Title: Peptidase A1 domain-containing protein (At3g02740) in Arabidopsis thaliana

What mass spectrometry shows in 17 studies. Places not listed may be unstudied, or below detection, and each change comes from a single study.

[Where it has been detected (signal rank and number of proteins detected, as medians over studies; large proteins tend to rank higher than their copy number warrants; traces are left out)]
• seed	no. 1500 of 7800 (1 study)
• whole plant	no. 2600 of 7700 (2 studies, 1500 to 3800)
• root	no. 2700 of 6600 (3 studies, 2500 to 4900)
• leaf epidermis (Arabidopsis thaliana with Fusarium graminearum)	no. 2200 of 3600 (1 study)
• leaf	no. 2200 of 3500 (2 studies, 1600 to 2900)
• leaf epidermis	no. 2500 of 3700 (1 study)
• seedling	no. 3300 of 6100 (4 studies, 3000 to 3700)

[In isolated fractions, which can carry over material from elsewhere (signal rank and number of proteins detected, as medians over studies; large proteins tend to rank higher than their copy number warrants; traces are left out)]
• cultured cells, clathrin-coated vesicles	no. 270 of 3400 (1 study)
• seed, polysomes	no. 830 of 5300 (1 study)
• root, plasma membrane	no. 960 of 4800 (1 study)

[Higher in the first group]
• Cvi-0 vs Col-0, imbibed seeds, polysomal fraction, in seeds of Arabidopsis thaliana accession Cvi-0 vs seeds of Arabidopsis thaliana accession Col-0: 1.8× (n=3)
• bpg2 mutant with heterozygous uS10c deletion vs wild type, in 3-day-old Arabidopsis thaliana seedlings: 2.9× (n=3)
• nitrogen starvation vs control with nitrogen, in atg5 knockout, in Arabidopsis thaliana plants: 3.2× (n=4)

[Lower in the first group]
• imbibed (48 h) vs after-ripened seeds, monosomal fraction, in seeds of Arabidopsis thaliana accession Cvi-0: 1.6× (n=3)
• nitrogen starvation vs control with nitrogen, in atg8 nine-gene mutant, in Arabidopsis thaliana plants: 1.6× (n=4)